## krr-1 – KRR1 small subunit processome component in Caenorhabditis elegans

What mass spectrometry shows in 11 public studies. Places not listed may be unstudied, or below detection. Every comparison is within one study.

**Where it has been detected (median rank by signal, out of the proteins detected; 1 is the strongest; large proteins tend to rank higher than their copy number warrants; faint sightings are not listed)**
• gonad | no. 930 of 2500 (1 study)
• whole animal | no. 1700 of 5000 (3 studies, 1400 to 1700)
• young adult | no. 1800 of 4900 (1 study)
• whole organism | no. 2400 of 4800 (4 studies, 1300 to 2900)

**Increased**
• single whole adult Caenorhabditis elegans worms | adult day 10 vs adult day 5 | 1.5× (n=10)

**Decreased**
• insoluble protein aggregates from Caenorhabditis elegans | day 6 vs day 0, wild type | 2.2× (n=3)

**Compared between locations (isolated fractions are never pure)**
• Caenorhabditis elegans | gonad vs intestine, tissue pooled from five worms | 9.6× higher (n=4)